== Rattus norvegicus Troponin T, cardiac muscle (Tnnt2) ==

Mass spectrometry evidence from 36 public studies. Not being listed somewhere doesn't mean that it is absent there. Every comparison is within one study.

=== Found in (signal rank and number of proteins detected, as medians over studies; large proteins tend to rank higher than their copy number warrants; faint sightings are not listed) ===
  atrial cardiomyocytes  no. 23 of 4400 (1 study)
  heart left ventricle  no. 29 of 3300 (5 studies, 18 to 130)
  heart  no. 25 of 2100 (13 studies, middle half 22 to 37)
  heart ventricle  no. 39 of 2100 (1 study)
  primitive heart tube  no. 96 of 7100 (1 study)
  cardiomyocytes  no. 77 of 3500 (4 studies, 46 to 240)
  right ventricle  no. 130 of 3200 (2 studies, 19 to 240)
  left atrium  no. 200 of 5600 (1 study)
  right atrium  no. 240 of 5700 (1 study)
  cardiomyocyte-neuron co-culture  no. 200 of 2500 (1 study)
  left ventricle  no. 300 of 5400 (1 study)
  skeletal muscle  no. 420 of 1700 (1 study)
  lung  no. 1200 of 7600 (2 studies, 500 to 1900)
  plantaris muscle  no. 640 of 1100 (1 study)
  heart primordium  no. 2800 of 7200 (1 study)

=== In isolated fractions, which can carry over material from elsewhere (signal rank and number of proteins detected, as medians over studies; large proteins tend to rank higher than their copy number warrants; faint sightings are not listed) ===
  cardiomyocytes, membranes and myofilaments  no. 97 of 1500 (1 study)
  right ventricle, mitochondria  no. 250 of 2500 (1 study)
  heart, mitochondria  no. 160 of 790 (1 study)

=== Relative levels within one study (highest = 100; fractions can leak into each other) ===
  heart 100, skeletal muscle 6, brain 1, testis 1

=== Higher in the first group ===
  membrane-enriched fraction of rat L6 myoblast cell line differentiated into myotubes | 1 day of differentiation vs undifferentiated myoblasts | 2.2-fold (n=3)
  membrane-enriched fraction of rat L6 myoblast cell line differentiated into myotubes | 3 days of differentiation vs undifferentiated myoblasts | 3-fold (n=3)
  membrane-enriched fraction of rat L6 myoblast cell line differentiated into myotubes | 7-day myotubes vs undifferentiated myoblasts | 2.3-fold (n=3)

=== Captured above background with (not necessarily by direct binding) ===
  streptavidin pull-downs from adult rat cardiomyocytes expressing Cavβ2b-V5-APEX2, treated with biotin-phenol | biotinylated (+H2O2) vs non-activated (-H2O2) Cavβ2b-APEX2 pull-down | 4.8-fold (n=3)

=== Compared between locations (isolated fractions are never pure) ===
  Rattus norvegicus | cardiac fibroblasts vs cardiomyocytes | 31-fold lower (n=3)
  Rattus norvegicus | liver vs brain | quantified only in brain (n=8, technical repeats)
  Rattus norvegicus | lung vs kidney | quantified only in lung (n=4)
  Rattus norvegicus | skeletal muscle vs heart | 14-fold lower (n=8, technical repeats)